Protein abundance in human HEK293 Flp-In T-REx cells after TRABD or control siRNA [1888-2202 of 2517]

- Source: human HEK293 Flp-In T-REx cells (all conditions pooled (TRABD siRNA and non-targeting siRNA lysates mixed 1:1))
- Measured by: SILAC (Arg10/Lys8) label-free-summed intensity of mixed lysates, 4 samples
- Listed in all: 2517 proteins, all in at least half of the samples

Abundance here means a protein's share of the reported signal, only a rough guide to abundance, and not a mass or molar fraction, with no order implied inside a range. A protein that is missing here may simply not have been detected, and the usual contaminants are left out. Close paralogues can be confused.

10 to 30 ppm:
Gene,Protein name
AAGAB,Alpha- and gamma-adaptin-binding protein p34
AAR2,Protein AAR2 homolog
AARS2,"Alanine--tRNA ligase, mitochondrial"
AASS,"Alpha-aminoadipic semialdehyde synthase, mitochondrial"
ABCB7,"Iron-sulfur clusters transporter ABCB7, mitochondrial"
ACAD9,"Complex I assembly factor ACAD9, mitochondrial"
ACBD3,Golgi resident protein GCP60
ACSL4,Long-chain-fatty-acid--CoA ligase 4
ACYP1,Acylphosphatase-1
ADPRS,ADP-ribosylhydrolase ARH3
AHCYL1/AHCYL2,S-adenosylhomocysteine hydrolase-like protein 1
AHNAK,Neuroblast differentiation-associated protein AHNAK
AK3,"GTP:AMP phosphotransferase AK3, mitochondrial"
AK4,"Adenylate kinase 4, mitochondrial"
ANXA1,Annexin A1
ANXA4,Annexin A4
AP1S2,AP-1 complex subunit sigma-2
ARL6IP5,PRA1 family protein 3
ARMC6,Armadillo repeat-containing protein 6
ASF1B,Histone chaperone ASF1B
B2RDE8,"cDNA, FLJ96580, highly similar to Homo sapiens hepatoma-derived growth factor (high-mobility group protein 1-like) (HDGF), mRNA"
B4E106,Monocarboxylate transporter 1
BAG3,BAG family molecular chaperone regulator 3
BAZ1B,Tyrosine-protein kinase BAZ1B
BMS1,Ribosome biogenesis protein BMS1 homolog
BRI3BP,BRI3-binding protein
C12orf57,Protein C10
C8orf33,UPF0488 protein C8orf33
C9orf78,Splicing factor C9orf78
CA8,Carbonic anhydrase-related protein
CADM1,Cell adhesion molecule 1
CALD1,Caldesmon
CAMK1,Calcium/calmodulin-dependent protein kinase type 1
CAT,Catalase
CCDC43,Coiled-coil domain-containing protein 43
CCDC6,Coiled-coil domain-containing protein 6
CD9,CD9 antigen
CDC23,Cell division cycle protein 23 homolog
CDC27,Cell division cycle protein 27 homolog
CDK11B/CDK11A,Cyclin-dependent kinase 11B
CDK9,Cyclin-dependent kinase 9
CGGBP1,CGG triplet repeat-binding protein 1
CHAF1B,Chromatin assembly factor 1 subunit B
CHMP1A,Charged multivesicular body protein 1a
CHMP4A,Charged multivesicular body protein 4a
CKAP2,Cytoskeleton-associated protein 2
CLASP1,CLIP-associating protein 1
CLPB,Mitochondrial disaggregase
CMAS,N-acylneuraminate cytidylyltransferase
CNOT2,CCR4-NOT transcription complex subunit 2
COA7,Cytochrome c oxidase assembly factor 7
COMMD9,COMM domain-containing protein 9
COPS7A,COP9 signalosome complex subunit 7a
CORO7,Coronin-7
CPPED1/PLCD4,Serine/threonine-protein phosphatase CPPED1
CPSF1,Cleavage and polyadenylation specificity factor subunit 1
CPSF3,Cleavage and polyadenylation specificity factor subunit 3
CRTAP,Cartilage-associated protein
CTNNB1,Catenin beta-1
CTSC,Dipeptidyl peptidase 1
CUL2,Cullin-2
CYP51A1,Lanosterol 14-alpha demethylase
CYRIB,CYFIP-related Rac1 interactor B
CZIB,CXXC motif containing zinc binding protein
DAP3,Small ribosomal subunit protein mS29
DCK,Deoxycytidine kinase
DCTN4,Dynactin subunit 4
DDX52,Probable ATP-dependent RNA helicase DDX52
DHX29,ATP-dependent RNA helicase DHX29
DHX38,Pre-mRNA-splicing factor ATP-dependent RNA helicase PRP16
DHX40,Probable ATP-dependent RNA helicase DHX40
DNASE2,Deoxyribonuclease-2-alpha
DNTTIP2,Deoxynucleotidyltransferase terminal-interacting protein 2
DOHH,Deoxyhypusine hydroxylase
DPM3,Dolichol-phosphate mannosyltransferase subunit 3
DTD1,D-aminoacyl-tRNA deacylase 1
DYNC1LI2,Cytoplasmic dynein 1 light intermediate chain 2
ECHDC1,Ethylmalonyl-CoA decarboxylase
ENY2,Transcription and mRNA export factor ENY2
EXOSC1,Exosome complex component CSL4
EXOSC4,Exosome complex component RRP41
EXOSC5,Exosome complex component RRP46
EXOSC7,Exosome complex component RRP42
F11R,Junctional adhesion molecule A
FBXO22,F-box only protein 22
FDX1,"Adrenodoxin, mitochondrial"
FIS1,Mitochondrial fission 1 protein
FKBP11,Peptidyl-prolyl cis-trans isomerase FKBP11
FNTA,Protein farnesyltransferase/geranylgeranyltransferase type-1 subunit alpha
GATAD2A,Transcriptional repressor p66-alpha
GBF1,Golgi-specific brefeldin A-resistance guanine nucleotide exchange factor 1
GID8,Glucose-induced degradation protein 8 homolog
GIPC1,PDZ domain-containing protein GIPC1
GLB1,Beta-galactosidase
GLMN,Glomulin
GLRX,Glutaredoxin-1
GLTP,Glycolipid transfer protein
GMPPB,Mannose-1-phosphate guanylyltransferase catalytic subunit beta
GNAI1,Guanine nucleotide-binding protein G(i) subunit alpha-1
GOSR1,Golgi SNAP receptor complex member 1
GPD2,"Glycerol-3-phosphate dehydrogenase, mitochondrial"
GPN1,GPN-loop GTPase 1
HBS1L,HBS1-like protein
HEBP1,Heme-binding protein 1
HECTD1,E3 ubiquitin-protein ligase HECTD1
HGH1,Protein HGH1 homolog
HK2,Hexokinase-2
HMBS,Porphobilinogen deaminase
HMG20A,High mobility group protein 20A
HNRNPH2,Heterogeneous nuclear ribonucleoprotein H2
HNRNPU,Heterogeneous nuclear ribonucleoprotein U
HTATSF1,17S U2 SnRNP complex component HTATSF1
HYPK,Huntingtin-interacting protein K
IGBP1,Immunoglobulin-binding protein 1
IGF2R,Cation-independent mannose-6-phosphate receptor
IKBIP,Inhibitor of nuclear factor kappa-B kinase-interacting protein
ILVBL,2-hydroxyacyl-CoA lyase 2
IMP3,U3 small nucleolar ribonucleoprotein protein IMP3
IPO8,Importin-8
IRGQ,Immunity-related GTPase family Q protein
IST1,IST1 homolog
KLC2,Kinesin light chain 2
KPNA1,Importin subunit alpha-5
LAMTOR1,Ragulator complex protein LAMTOR1
LGMN,Legumain
LIG1,DNA ligase 1
LNPK,Endoplasmic reticulum junction formation protein lunapark
LRBA,Lipopolysaccharide-responsive and beige-like anchor protein
LSM1,U6 snRNA-associated Sm-like protein LSm1
MACF1,"Microtubule-actin cross-linking factor 1, isoforms 1/2/3/4/5"
MAK16,Protein MAK16 homolog
MCAT,"Malonyl-CoA-acyl carrier protein transacylase, mitochondrial"
METTL1,tRNA (guanine-N(7)-)-methyltransferase
MFAP1,Microfibrillar-associated protein 1
MGST1,Microsomal glutathione S-transferase 1
MOV10,Helicase MOV-10
MRPL1,Large ribosomal subunit protein uL1m
MRPL15,Large ribosomal subunit protein uL15m
MRPL19,Large ribosomal subunit protein bL19m
MRPL20,Large ribosomal subunit protein bL20m
MRPL22,Large ribosomal subunit protein uL22m
MRPL28,Large ribosomal subunit protein bL28m
MRPL38,Large ribosomal subunit protein mL38
MRPL39,Large ribosomal subunit protein mL39
MRPL44,Large ribosomal subunit protein mL44
MSH2,DNA mismatch repair protein Msh2
MSI2/MSI1,RNA-binding protein Musashi homolog 2
MYL3/MYL1,Myosin light chain 3
MYO1D,Unconventional myosin-Id
NACC1,Nucleus accumbens-associated protein 1
NCAPD3,Condensin-2 complex subunit D3
NCDN,Neurochondrin
NDUFAF2,NADH dehydrogenase [ubiquinone] 1 alpha subcomplex assembly factor 2
NDUFB4,NADH dehydrogenase [ubiquinone] 1 beta subcomplex subunit 4
NDUFV3,"NADH dehydrogenase [ubiquinone] flavoprotein 3, mitochondrial"
NELFB,Negative elongation factor B
NEU1,Sialidase-1
NOP53,Ribosome biogenesis protein NOP53
NSFL1C,NSFL1 cofactor p47
NT5C2,Cytosolic purine 5'-nucleotidase
NUP188,Nucleoporin NUP188
NUP37,Nucleoporin Nup37
NVL,Nuclear valosin-containing protein-like
OGT,UDP-N-acetylglucosamine--peptide N-acetylglucosaminyltransferase 110 kDa subunit
ORC5,Origin recognition complex subunit 5
OSGEP,tRNA N6-adenosine threonylcarbamoyltransferase
PCID2,PCI domain-containing protein 2
PDS5B,Sister chromatid cohesion protein PDS5 homolog B
PDXDC1/PDXDC2P,Pyridoxal-dependent decarboxylase domain-containing protein 1
PGP,Glycerol-3-phosphate phosphatase
PHAX,Phosphorylated adapter RNA export protein
PICALM,Phosphatidylinositol-binding clathrin assembly protein
PIH1D1,PIH1 domain-containing protein 1
PLAA,Phospholipase A-2-activating protein
PLBD2,Putative phospholipase B-like 2
PLPBP,Pyridoxal phosphate homeostasis protein
PM20D2,Xaa-Arg dipeptidase
POFUT1,GDP-fucose protein O-fucosyltransferase 1
POLD2,DNA polymerase delta subunit 2
POLR1E,DNA-directed RNA polymerase I subunit RPA49
POLR1G,DNA-directed RNA polymerase I subunit RPA34
POLR2C,DNA-directed RNA polymerase II subunit RPB3
POLR2G,DNA-directed RNA polymerase II subunit RPB7
POP1,Ribonucleases P/MRP protein subunit POP1
POR,NADPH--cytochrome P450 reductase
PPA2,"Inorganic pyrophosphatase 2, mitochondrial"
PPIC,Peptidyl-prolyl cis-trans isomerase C
PPIE,Peptidyl-prolyl cis-trans isomerase E
PPP2R1B,Serine/threonine-protein phosphatase 2A 65 kDa regulatory subunit A beta isoform
PPP4C,Serine/threonine-protein phosphatase 4 catalytic subunit
PPP6R3,Serine/threonine-protein phosphatase 6 regulatory subunit 3
PRC1,Protein regulator of cytokinesis 1
PRCC,Proline-rich protein PRCC
PRIM1,DNA primase small subunit
PRIM2,DNA primase large subunit
PRKAG1,5'-AMP-activated protein kinase subunit gamma-1
PRKRA,Interferon-inducible double-stranded RNA-dependent protein kinase activator A
PROCR,Endothelial protein C receptor
PRPF3,U4/U6 small nuclear ribonucleoprotein Prp3
PRPF38B,Pre-mRNA-splicing factor 38B
PSMG2,Proteasome assembly chaperone 2
PSPH,Phosphoserine phosphatase
PTBP2,Polypyrimidine tract-binding protein 2
PTK7,Inactive tyrosine-protein kinase 7
PURB,Transcriptional regulator protein Pur-beta
PYM1,Partner of Y14 and mago
QSOX2,Sulfhydryl oxidase 2
RAB35,Ras-related protein Rab-35
RAB3GAP1,Rab3 GTPase-activating protein catalytic subunit
RAB5B,Ras-related protein Rab-5B
RAB9A/RAB9B,Ras-related protein Rab-9A
RAD21,Double-strand-break repair protein rad21 homolog
RALA,Ras-related protein Ral-A
RBM12B,RNA-binding protein 12B
RBM15,RNA-binding protein 15
RBM26,RNA-binding protein 26
RCL1,RNA 3'-terminal phosphate cyclase-like protein
REEP5,Receptor expression-enhancing protein 5
RELA,Transcription factor p65
RFC4,Replication factor C subunit 4
RHOC,Rho-related GTP-binding protein RhoC
RIDA,2-iminobutanoate/2-iminopropanoate deaminase
RIOK1,Serine/threonine-protein kinase RIO1
RNF114,E3 ubiquitin-protein ligase RNF114
RNMT,mRNA cap guanine-N(7) methyltransferase
RPP40,Ribonuclease P protein subunit p40
RRP9,U3 small nucleolar RNA-interacting protein 2
RTCA,RNA 3'-terminal phosphate cyclase
SAAL1,Protein SAAL1
SAMD4B,Protein Smaug homolog 2
SAP30BP,SAP30-binding protein
SCML2,Sex comb on midleg-like protein 2
SCO1,"Protein SCO1 homolog, mitochondrial"
SCO2,"Protein SCO2 homolog, mitochondrial"
SDCBP,Syntenin-1
SDF2L1,Stromal cell-derived factor 2-like protein 1
SEC62,Translocation protein SEC62
SEH1L,Nucleoporin SEH1
SELENOI,Ethanolaminephosphotransferase 1
SH3GLB2,Endophilin-B2
SHTN1,Shootin-1
SLTM,SAFB-like transcription modulator
SMAD2/SMAD9/SMAD3,Mothers against decapentaplegic homolog 2
SMAD4,Mothers against decapentaplegic homolog 4
SMARCC1,SWI/SNF complex subunit SMARCC1
SMARCC2,SWI/SNF complex subunit SMARCC2
SMARCE1,SWI/SNF-related matrix-associated actin-dependent regulator of chromatin subfamily E member 1
SMPD4,Sphingomyelin phosphodiesterase 4
SNAPIN,SNARE-associated protein Snapin
SNX1,Sorting nexin-1
SNX27,Sorting nexin-27
SNX6,Sorting nexin-6
SPC24,Kinetochore protein Spc24
SPR,Sepiapterin reductase
SRSF4,Serine/arginine-rich splicing factor 4
SRXN1,Sulfiredoxin-1
STAM/STAM2,Signal transducing adapter molecule 1
STAT1,Signal transducer and activator of transcription 1-alpha/beta
STK4,Serine/threonine-protein kinase 4
SYMPK,Symplekin
TACC3,Transforming acidic coiled-coil-containing protein 3
TAX1BP3,Tax1-binding protein 3
TBC1D13,TBC1 domain family member 13
TBC1D15,TBC1 domain family member 15
TBL2,Transducin beta-like protein 2
THOC1,THO complex subunit 1
THUMPD1,THUMP domain-containing protein 1
TIMM9,Mitochondrial import inner membrane translocase subunit Tim9
TMEM201,Transmembrane protein 201
TMTC3,Protein O-mannosyl-transferase TMTC3
TP53,Cellular tumor antigen p53
TP53RK,EKC/KEOPS complex subunit TP53RK
TPM1,Tropomyosin alpha-1 chain
TST,Thiosulfate sulfurtransferase
TTC4,Tetratricopeptide repeat protein 4
TUBB3,Tubulin beta-3 chain
TWF2,Twinfilin-2
TXNDC9,Thioredoxin domain-containing protein 9
UBE2G1,Ubiquitin-conjugating enzyme E2 G1
UBE2Z,Ubiquitin-conjugating enzyme E2 Z
UBLCP1,Ubiquitin-like domain-containing CTD phosphatase 1
UBR7,Putative E3 ubiquitin-protein ligase UBR7
UBXN1,UBX domain-containing protein 1
UFL1,E3 UFM1-protein ligase 1
UGGT1,UDP-glucose:glycoprotein glucosyltransferase 1
UNC119/UNC119B,Protein unc-119 homolog A
UQCRQ,Cytochrome b-c1 complex subunit 8
UTP3,Something about silencing protein 10
WASF2,Actin-binding protein WASF2
WDR44,WD repeat-containing protein 44
WDR75,WD repeat-containing protein 75
WTAP,Pre-mRNA-splicing regulator WTAP
XRCC4,DNA repair protein XRCC4
YTHDC2,3'-5' RNA helicase YTHDC2
YTHDF3,YTH domain-containing family protein 3
ZNF512,Zinc finger protein 512

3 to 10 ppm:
Gene name,Protein name
AKAP8L,A-kinase anchor protein 8-like
ASPH,Aspartyl/asparaginyl beta-hydroxylase
CIAO1,Probable cytosolic iron-sulfur protein assembly protein CIAO1
EEA1,Early endosome antigen 1
EPHA2/EPHB4,Ephrin type-A receptor 2
GGH,Gamma-glutamyl hydrolase
GORASP2,Golgi reassembly-stacking protein 2
GTF3C5,General transcription factor 3C polypeptide 5
HAGH,"Hydroxyacylglutathione hydrolase, mitochondrial"
LARP7,La-related protein 7
MCL1,Induced myeloid leukemia cell differentiation protein Mcl-1
MRPL9,Large ribosomal subunit protein bL9m
NME3,Nucleoside diphosphate kinase 3
ORC3,Origin recognition complex subunit 3
PUS7,Pseudouridylate synthase 7 homolog
QKI,KH domain-containing RNA-binding protein QKI
RFC1,Replication factor C subunit 1
SLC4A1AP,Kanadaptin
SLC7A5,Large neutral amino acids transporter small subunit 1